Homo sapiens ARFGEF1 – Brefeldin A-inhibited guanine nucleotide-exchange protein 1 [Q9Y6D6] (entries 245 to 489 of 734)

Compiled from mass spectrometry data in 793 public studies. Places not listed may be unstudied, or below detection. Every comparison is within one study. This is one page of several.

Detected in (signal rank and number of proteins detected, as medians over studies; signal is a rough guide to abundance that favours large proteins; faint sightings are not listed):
  U-87 MG cells: rank 2400 of 7400 (3 studies, 520 to 4300)
  kidney: rank 2000 of 5200 (2 studies, 1700 to 2400)
  LS1034 cells: rank 2500 of 7900 (1 study)
  pancreatic islets: rank 2200 of 5800 (2 studies, 860 to 3500)
  SK-MEL-28 cells: rank 3000 of 11000 (1 study)
  iPSC-derived myoblasts: rank 2200 of 5700 (1 study)
  PANC-1 cells: rank 2500 of 7200 (4 studies, 2000 to 3900)
  prostate cancer cells: rank 2600 of 8400 (2 studies, 2600 to 2700)
  LPS141 cells: rank 2400 of 6600 (1 study)
  AML blasts: rank 2100 of 5000 (1 study)
  MCF10A cells: rank 2400 of 6800 (6 studies, 1300 to 3600)
  T-ALL cells: rank 2600 of 7500 (1 study)
  trophoblast stem cells: rank 2100 of 5200 (2 studies, 1000 to 3300)
  granulosa cells: rank 2100 of 5200 (2 studies, 1700 to 2600)
  cancer cell lines: rank 2500 of 6900 (2 studies, 1800 to 3200)
  pancreas: rank 2400 of 6300 (2 studies, 2200 to 2500)
  GP2d cells: rank 2400 of 6200 (1 study)
  U251 cells: rank 2400 of 6600 (2 studies, 540 to 4300)
  peripheral blood leukocytes: rank 1900 of 4100 (1 study)
  esophagus: rank 2300 of 5800 (3 studies, 2200 to 2600)
  cerebral organoids: rank 2500 of 6800 (5 studies, 1500 to 4300)
  tumor pericytes: rank 2300 of 5600 (1 study)
  keratinocytes: rank 1900 of 3900 (4 studies, 1300 to 3000)
  22Rv1 cells: rank 2300 of 6000 (5 studies, 450 to 4100)
  BT40 cells: rank 2100 of 4600 (1 study)
  skin-derived mast cells: rank 2000 of 4100 (1 study)
  dermal fibroblasts: rank 2300 of 5800 (7 studies, 1800 to 4000)
  A549 cells: rank 2600 of 7200 (19 studies, middle half 1600 to 3000)
  SKOV3-IP1 cells: rank 2400 of 6300 (1 study)
  anterior lens capsule: rank 2300 of 5500 (1 study)
  SNU-C5 cells (Homo sapiens with Escherichia coli): rank 2900 of 9100 (1 study)
  skin: rank 2100 of 4700 (5 studies, 410 to 3400)
  CA1 region of hippocampus: rank 2300 of 5300 (1 study)
  HaCaT cells: rank 2600 of 7100 (4 studies, 1700 to 2800)
  U1 cells (Homo sapiens with Human immunodeficiency virus 1): rank 2500 of 6400 (1 study)
  SK-N-BE(2) cells: rank 2500 of 6600 (2 studies, 1600 to 3400)
  SH-SY5Y cells: rank 2900 of 8400 (9 studies, middle half 2100 to 3300)
  pancreatic duct-like organoids: rank 2200 of 5200 (2 studies, 1800 to 2700)
  exocrine pancreas parenchyma: rank 2400 of 5900 (1 study)
  OVCAR-3 cells: rank 2900 of 8700 (2 studies, 1800 to 4000)
  451Lu cells: rank 2000 of 4000 (1 study)
  pelvis: rank 2300 of 5400 (1 study)
  bone marrow plasma cells: rank 2400 of 5900 (1 study)
  epithelial cells: rank 1700 of 2900 (1 study)
  dental pulp stem cells: rank 2100 of 4400 (1 study)
  HPAC cells: rank 2500 of 6100 (1 study)
  mature monocyte-derived dendritic cells (Homo sapiens with human herpesvirus 2): rank 2000 of 3800 (1 study)
  Caki-1 cells: rank 1900 of 3400 (1 study)
  lung endothelial cells: rank 3000 of 8500 (1 study)
  MV4-11 cells: rank 2500 of 6300 (6 studies, 1100 to 3100)
  peripheral blood leukemia cells: rank 2400 of 5600 (3 studies, 1700 to 2500)
  Ewing sarcoma xenograft tumors (Homo sapiens with Mus musculus): rank 2400 of 5600 (1 study)
  honeycomb cyst airway: rank 1900 of 3500 (1 study)
  LP-1 cells: rank 2900 of 8100 (1 study)
  glioma stem cells: rank 3000 of 8500 (2 studies, 2200 to 3700)
  bladder cancer cell lines: rank 2200 of 4900 (1 study)
  kidney endothelial cells: rank 3000 of 8500 (1 study)
  heart left ventricle: rank 2300 of 5300 (2 studies, 1300 to 3400)
  OE33 cells: rank 2200 of 4600 (2 studies, 1400 to 2900)
  ECRF24 cells: rank 1900 of 3300 (1 study)
  T cells: rank 2200 of 4800 (4 studies, 1100 to 3200)
  CaOV3 cells: rank 2300 of 5000 (1 study)
  HPAF-II cells: rank 1700 of 2700 (3 studies, 990 to 2100)
  proximal tubular epithelial cells: rank 2600 of 6400 (1 study)
  Caco-2 cells: rank 2700 of 6800 (3 studies, 1900 to 2800)
  brain endothelial cells: rank 3000 of 8500 (1 study)
  AML cells: rank 2500 of 5800 (4 studies, 910 to 3500)
  HMC3 cells: rank 2900 of 8200 (1 study)
  cardiac endothelial cells: rank 3000 of 8400 (1 study)
  SW1990 cells: rank 2700 of 7000 (1 study)
  limbal epithelial stem cells: rank 2100 of 4100 (1 study)
  MUTZ-3 cells: rank 2100 of 4200 (1 study)
  SK-BR-3 cells: rank 2500 of 5700 (2 studies, 1100 to 3800)
  induced hepatocytes: rank 2500 of 5900 (1 study)
  ovarian tumor: rank 2800 of 7300 (3 studies, 1500 to 4300)
  JHOC-5 cells: rank 2700 of 6900 (2 studies, 2100 to 3300)
  colon: rank 2200 of 4600 (4 studies, 1800 to 3100)
  prostate cancer organoids: rank 2800 of 7100 (1 study)
  brain microvascular endothelial cells: rank 2400 of 5100 (4 studies, 1500 to 3500)
  cholangiocytes: rank 2900 of 7500 (1 study)
  Ramos cells: rank 2500 of 5500 (4 studies, 2400 to 3700)
  macrophages: rank 2000 of 3600 (2 studies, 1700 to 2300)
  lung microvascular endothelial cells: rank 2300 of 4600 (1 study)
  monocyte-derived mature dendritic cells (Homo sapiens with Human alphaherpesvirus 2): rank 2100 of 3900 (1 study)
  synovial fibroblasts: rank 2600 of 6000 (1 study)
  SW1463 cells: rank 3100 of 8600 (1 study)
  iPSC-derived dopaminergic neurons: rank 3100 of 8800 (1 study)
  bronchoalveolar lavage fluid: rank 2300 of 4600 (1 study)
  Flp-In 293 cells: rank 2900 of 7700 (1 study)
  Huh7 cells (Homo sapiens with MERS coronavirus): rank 2800 of 6900 (1 study)
  skin organoid epidermis: rank 2800 of 7100 (1 study)
  liver endothelial cells: rank 3100 of 8400 (1 study)
  activated CD4+ T cells: rank 2000 of 3400 (1 study)
  melanoma: rank 2900 of 7300 (3 studies, 2700 to 3300)
  bone marrow mesenchymal stromal cells: rank 2600 of 5800 (1 study)
  aortic endothelial cells: rank 2700 of 6100 (2 studies, 2200 to 3100)
  monocyte-derived mature dendritic cells (Homo sapiens with Human alphaherpesvirus 1): rank 2100 of 3900 (1 study)
  tonsil: rank 2400 of 5000 (1 study)
  lung tumor: rank 2800 of 6600 (3 studies, 2100 to 3300)
  DKFZ-BT66 cells: rank 2600 of 5700 (1 study)
  A2780 cells: rank 2900 of 7300 (1 study)
  SNU-C5 cells: rank 3000 of 8000 (1 study)
  blood outgrowth endothelial cells: rank 3100 of 8300 (1 study)
  peripheral blood AML blasts: rank 2600 of 5500 (1 study)
  pancreatic tumor epithelium: rank 1900 of 3200 (1 study)
  intestinal epithelial cell monolayers: rank 2600 of 5500 (1 study)
  MCF-7 cells: rank 2800 of 6700 (16 studies, middle half 2000 to 4000)
  SNU-423 cells: rank 2800 of 6600 (1 study)
  CD4+ CAR-T cells: rank 2500 of 5100 (1 study)
  intermediate monocytes: rank 2300 of 4100 (1 study)
  induced regulatory T cells: rank 2100 of 3500 (1 study)
  HEK293T cells: rank 2900 of 6700 (20 studies, middle half 2100 to 3600)
  Calu-3 cells: rank 3000 of 7400 (2 studies, 3000 to 3100)
  A673 cells: rank 2700 of 5900 (2 studies, 1800 to 3600)
  hippocampus: rank 2500 of 5000 (2 studies, 2200 to 2800)
  HLE-B3 cells: rank 2400 of 4600 (1 study)
  MNT-1 cells: rank 2700 of 5800 (2 studies, 2200 to 3200)
  CD34+ bone marrow cells: rank 2300 of 4100 (1 study)
  monocyte-derived mature dendritic cells: rank 2200 of 3900 (1 study)
  ALL-SIL cells: rank 2000 of 3300 (1 study)
  lung adenocarcinoma cells: rank 3000 of 7100 (2 studies)
  NCH82 cells: rank 1800 of 2600 (1 study)
  skin fibroblasts: rank 2300 of 4100 (5 studies, 1300 to 2600)
  293T cells (Homo sapiens with Severe acute respiratory syndrome coronavirus 2): rank 3100 of 7600 (1 study)
  NCI-H838 cells: rank 2000 of 3100 (1 study)
  colorectal tumor: rank 2800 of 6100 (3 studies, 1500 to 3000)
  293T cells: rank 3100 of 7600 (1 study)
  prostate tumor orthograft (Homo sapiens with Mus musculus): rank 1800 of 2700 (1 study)
  glioblastoma cells: rank 3000 of 7200 (3 studies, 940 to 4000)
  KM12L4a cells: rank 2700 of 5600 (1 study)
  pluripotent stem cell-derived neurons: rank 2300 of 4100 (1 study)
  NCI-H1975 cells: rank 2700 of 5500 (2 studies, 1200 to 4100)
  NIH:OVCAR-3 cells: rank 2500 of 4900 (1 study)
  HPNE cells: rank 2500 of 4900 (1 study)
  mature monocyte-derived dendritic cells: rank 2200 of 3800 (1 study)
  OPM-2 cells: rank 3300 of 8100 (1 study)
  Huh7 cells (Homo sapiens with Severe acute respiratory syndrome coronavirus 2): rank 3100 of 7600 (1 study)
  WM239A cells: rank 3100 of 7200 (1 study)
  SUM159PT cells: rank 2800 of 6000 (4 studies, 1200 to 3700)
  Huh7 cells: rank 3200 of 7600 (7 studies, 1800 to 4200)
  PEER cells: rank 2100 of 3400 (1 study)
  MDA-MB-231 cells: rank 3000 of 6500 (12 studies, middle half 2400 to 3800)
  blood: rank 2100 of 3400 (1 study)
  IGROV1 cells: rank 2600 of 5200 (1 study)
  KM12C cells: rank 3000 of 6800 (1 study)
  HAP1 cells: rank 3100 of 7100 (9 studies, middle half 1900 to 3800)
  neural stem cells: rank 3400 of 8400 (2 studies, 3300 to 3400)
  liver: rank 2600 of 5100 (7 studies, 2000 to 3800)
  HUVEC: rank 3000 of 6500 (5 studies, 1700 to 3200)
  P12-ICHIKAWA cells: rank 2100 of 3300 (1 study)
  jejunal enterocytes: rank 2900 of 6200 (1 study)
  Caki-2 cells: rank 2100 of 3300 (1 study)
  KM12SM cells: rank 3000 of 6700 (1 study)
  enteroids: rank 2900 of 6300 (1 study)
  liver spheroids: rank 2800 of 5900 (1 study)
  U2OS cells: rank 3100 of 7000 (10 studies, middle half 2800 to 3400)
  RPTEC/TERT1 cells: rank 2300 of 4000 (1 study)
  iPSC-derived cardiomyocytes: rank 3000 of 6500 (3 studies, 2700 to 3400)
  K562 cells: rank 3100 of 6900 (18 studies, middle half 2300 to 3600)
  mature monocyte-derived dendritic cells (Homo sapiens with human herpesvirus 1): rank 2300 of 3800 (1 study)
  A549-ACE2 cells (Homo sapiens with Severe acute respiratory syndrome coronavirus 2): rank 2900 of 6000 (2 studies, 2400 to 3300)
  DLD-1 cells: rank 3300 of 7800 (4 studies, 1900 to 4500)
  EBC-1 cells: rank 3100 of 7100 (1 study)
  A1847 cells: rank 2500 of 4400 (1 study)
  vertebra: rank 2800 of 5700 (1 study)
  hCMEC/D3 cells: rank 2800 of 5500 (2 studies, 1900 to 3700)
  Capan-2 cells: rank 2600 of 4900 (1 study)
  KURAMOCHI cells: rank 2700 of 5100 (1 study)
  parietal cortex: rank 2300 of 3700 (1 study)
  bone marrow stromal stem cells: rank 2300 of 3700 (1 study)
  monocytes: rank 2100 of 3200 (1 study)
  thyroid gland: rank 2400 of 4000 (1 study)
  left ventricle: rank 2900 of 5800 (2 studies, 2500 to 3300)
  skull: rank 2700 of 5100 (1 study)
  HSB-2 cells: rank 2200 of 3300 (1 study)
  RCC4 cells: rank 3000 of 6300 (1 study)
  iPSC-derived cardiomyocyte differentiation culture: rank 2500 of 4400 (1 study)
  A549 cells (Homo sapiens with Human adenovirus C serotype 5): rank 2900 of 5600 (1 study)
  A375 cells: rank 3000 of 6200 (10 studies, middle half 2500 to 3300)
  temporal cortex: rank 2700 of 4800 (2 studies, 2400 to 3000)
  HepG2 cells: rank 3400 of 7800 (12 studies, middle half 2600 to 3900)
  MEG-01 cells: rank 3300 of 7300 (2 studies)
  pheochromocytoma cells: rank 2300 of 3600 (1 study)
  ERα-CALUX cells: rank 2700 of 4700 (1 study)
  SK-OV-3 cells: rank 2700 of 4800 (3 studies, 1400 to 3200)
  ACHN cells: rank 2300 of 3400 (1 study)
  EGI-1 cells: rank 2900 of 5800 (1 study)
  AC16 cells: rank 3100 of 6500 (2 studies, 2800 to 3400)
  LOUCY cells: rank 2400 of 3600 (1 study)
  SeAx cells: rank 2300 of 3500 (1 study)
  KARPAS-45 cells: rank 2300 of 3400 (1 study)
  pelvis bone marrow: rank 2900 of 5500 (1 study)
  A549-ACE2 cells: rank 3000 of 6000 (2 studies, 2600 to 3400)
  pericytes: rank 3200 of 6500 (1 study)
  frontal cortex: rank 2400 of 3700 (1 study)
  MOLT-16 cells: rank 2300 of 3400 (1 study)
  CHME3 cells: rank 2400 of 3800 (1 study)
  Burkitt lymphoma tumor: rank 2800 of 4900 (1 study)
  HEK293 cells: rank 3300 of 7100 (23 studies, middle half 2800 to 3900)
  HCT116 cells: rank 3400 of 7300 (8 studies, middle half 3100 to 3600)
  microglia: rank 3400 of 7200 (1 study)
  DAOY cells: rank 3100 of 5900 (2 studies, 2800 to 3300)
  Huh1 cells: rank 3100 of 5900 (2 studies, 1600 to 4500)
  astrocytes: rank 2800 of 4800 (2 studies, 1900 to 3600)
  breast: rank 3200 of 6600 (2 studies, 2000 to 4500)
  KMS-34 cells: rank 2800 of 4700 (1 study)
  diffuse intrinsic pontine glioma cells: rank 2600 of 4100 (1 study)
  BxPC-3 cells: rank 2300 of 3300 (1 study)
  CCRF-CEM cells: rank 2500 of 3600 (1 study)
  Hep3B2.1-7 cells: rank 3300 of 6600 (1 study)
  CD4+ T cells: rank 3600 of 7700 (2 studies, 2100 to 5100)
  HT-1080 cells: rank 2900 of 5000 (5 studies, 1500 to 3100)
  intestinal organoid monolayers (Homo sapiens with microbial community): rank 3200 of 6300 (1 study)
  ES-2 cells: rank 2800 of 4800 (1 study)
  SK-MEL-2 cells: rank 3700 of 8000 (1 study)
  SaOS-2 cells: rank 3400 of 7000 (1 study)
  umbilical vein endothelial cells: rank 3200 of 5900 (3 studies, 2900 to 3500)
  urinary bladder: rank 2800 of 4600 (1 study)
  skeletal muscle myotubes: rank 2500 of 3600 (1 study)
  MIA PaCa-2 cells: rank 3400 of 6500 (4 studies, 3100 to 5600)
  brain: rank 2800 of 4500 (2 studies, 2200 to 3400)
  PEO1 cells: rank 3300 of 6300 (1 study)
  dentate gyrus: rank 2900 of 4900 (1 study)
  endometrium: rank 2600 of 4000 (1 study)
  urothelial tumoroids: rank 2600 of 3800 (1 study)
  pericytes (Homo sapiens with Human immunodeficiency virus 1 with Severe acute respiratory syndrome coronavirus 2): rank 3400 of 6500 (1 study)
  HUVEC-CS cells: rank 3200 of 5900 (1 study)
  perirhinal cortex: rank 3000 of 4900 (1 study)
  vertebra bone marrow: rank 3100 of 5400 (1 study)
  jejunal mucosa: rank 3400 of 6400 (1 study)
  endothelial colony forming cells: rank 3900 of 8300 (1 study)
  valve interstitial cells: rank 3700 of 7600 (1 study)
  MFM223 and MDA-MB-231 cells: rank 3500 of 6900 (1 study)
  neural progenitor cells: rank 3700 of 7500 (2 studies, 3000 to 4300)
  oral squamous cell carcinoma: rank 2900 of 4600 (1 study)
  pericytes (Homo sapiens with Severe acute respiratory syndrome coronavirus 2): rank 3400 of 6500 (1 study)
  exocrine pancreas: rank 3300 of 5800 (2 studies, 3100 to 3500)
  pancreatic stellate cells: rank 2800 of 4200 (1 study)
  pancreatic cancer cells: rank 3600 of 7000 (2 studies, 2000 to 5300)
  KGN cells: rank 2900 of 4600 (2 studies, 2800 to 3100)
  H460 cells: rank 3500 of 6500 (1 study)
  WaGa cells (Homo sapiens with Merkel cell polyomavirus): rank 2800 of 4200 (1 study)
  iPSC-derived astrocytes: rank 3600 of 6900 (2 studies, 3100 to 4100)
  OV81.2 cells: rank 3700 of 7200 (1 study)
  SK-MEL-147 cells: rank 3900 of 8000 (1 study)